# SH2 domain-containing adapter protein E (She) in Mus musculus [Q8BSD5]

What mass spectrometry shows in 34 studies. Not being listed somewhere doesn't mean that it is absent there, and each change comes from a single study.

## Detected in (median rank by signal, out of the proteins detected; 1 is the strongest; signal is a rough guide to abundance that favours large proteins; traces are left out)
bEnd.3 cells; no. 1300 of 5300 (2 studies, 1200 to 1300)
liver sinusoidal endothelial cells; no. 1500 of 6500 (1 study)
liver endothelial cells; no. 1600 of 4100 (1 study)
glomerulus; no. 2600 of 6300 (3 studies, 2100 to 5000)
visceral adipose tissue; no. 2600 of 6300 (2 studies, 410 to 4800)
glomerular endothelial cells; no. 2100 of 4000 (1 study)
subcutaneous adipose tissue; no. 2700 of 6200 (2 studies, 480 to 5000)
ovary; no. 3200 of 7900 (1 study)
forebrain; no. 3700 of 7600 (1 study)
heart; no. 3000 of 4900 (1 study)
kidney glomerulus; no. 4100 of 8800 (1 study)
brain endothelial cells; no. 3300 of 5500 (3 studies, 1600 to 3700)
lung; no. 4000 of 6600 (9 studies, middle half 2700 to 5000)
brown adipose tissue; no. 4100 of 7000 (2 studies)
glomeruli; no. 5200 of 9700 (1 study)
kidney; no. 5600 of 8700 (2 studies, 4100 to 7100)

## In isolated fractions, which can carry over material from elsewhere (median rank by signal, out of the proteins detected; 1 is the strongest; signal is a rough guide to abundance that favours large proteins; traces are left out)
brain microvessels, microvascular fragments; no. 1700 of 9100 (1 study)

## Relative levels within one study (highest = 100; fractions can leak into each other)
lung 100, subcutaneous white adipose tissue 48, gonadal adipose tissue 38, heart 35

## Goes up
Compound 27 Elovl1 inhibitor (7 days) vs vehicle, in membrane fraction of bone marrow cells from INR leukemic mice co-cultured with bone marrow endothelial cells: 2.4× (n=3)
pirfenidone vs vehicle in Nedd4-2 conditional knockout mice, in lungs of adult mice with doxycycline-inducible Nedd4-2 deletion in lung epithelial cells and littermate controls: 1.6× (n=8)

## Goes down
Nedd4-2 conditional knockout vs control, both on vehicle food, in lungs of adult mice with doxycycline-inducible Nedd4-2 deletion in lung epithelial cells and littermate controls: 1.5× (n=8)
24 h 2D culture of primary hepatocytes vs whole liver, in primary hepatocytes isolated from liver of adult male C57BL/6NTac mice and 2D-cultured vs liver of adult male C57BL/6NTac mice: quantified only in Liver (n=8)

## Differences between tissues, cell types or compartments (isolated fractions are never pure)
lung vs liver, ZT7, in Mus musculus nuclear extract: 3.3× higher (n=3)
lung vs liver, ZT10, in Mus musculus nuclear extract: 6.2× higher (n=3)
mesangial cells vs endothelial cells, in Mus musculus: quantified only in endothelial (n=5)
podocytes vs endothelial cells, in Mus musculus: quantified only in endothelial (n=5)

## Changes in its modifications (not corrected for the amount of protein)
T66 phosphorylation (Q8BSD5): 4OHT induction of cRAF-ErT2 (2 h) vs non-induced, both with DMSO, in Erk1-knockout, Erk2-null mouse embryonic stem cells expressing analogue-sensitive Erk2 Q103A and inducible cRAF-ErT2: 8.7× higher (n=3)